Fgf4, Fibroblast growth factor 4, Mus musculus

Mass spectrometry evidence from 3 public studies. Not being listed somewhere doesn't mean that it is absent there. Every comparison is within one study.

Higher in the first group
48 h of epiblast-like cell induction vs untreated [mouse embryonic stem cells (E14TG2a) differentiated towards epiblast-like cells]: 7.1-fold (n=4)
2i + LIF medium vs serum + LIF medium [46C mouse embryonic stem cells]: 5.5-fold (n=2)

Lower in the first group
XO vs XX wild type [female 1.8 XX mouse embryonic stem cells]: 1.8-fold (n=6)